## Canis lupus Transaldolase (LOC475937)

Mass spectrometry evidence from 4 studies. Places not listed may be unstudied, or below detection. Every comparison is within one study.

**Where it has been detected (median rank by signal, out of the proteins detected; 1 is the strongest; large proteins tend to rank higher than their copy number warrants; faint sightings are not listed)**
* SI-6 cells (Canis lupus familiaris with Influenza A virus)	no. 140 of 1300 (1 study)
* MDCK cells (Canis lupus familiaris with Influenza A virus)	no. 150 of 1300 (1 study)
* mammary tumor	no. 630 of 2000 (1 study)
* cerebrospinal fluid	no. 650 of 1000 (1 study)

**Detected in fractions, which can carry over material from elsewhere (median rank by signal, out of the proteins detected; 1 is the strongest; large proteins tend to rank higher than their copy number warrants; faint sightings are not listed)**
* jejunum, mucus	no. 240 of 3500 (1 study)
* ileum, mucus	no. 230 of 3100 (1 study)
* duodenum, mucus	no. 240 of 3300 (1 study)
* proximal colon, mucus	no. 240 of 3200 (1 study)
* distal colon, mucus	no. 280 of 3600 (1 study)
* cecum, mucus	no. 340 of 2700 (1 study)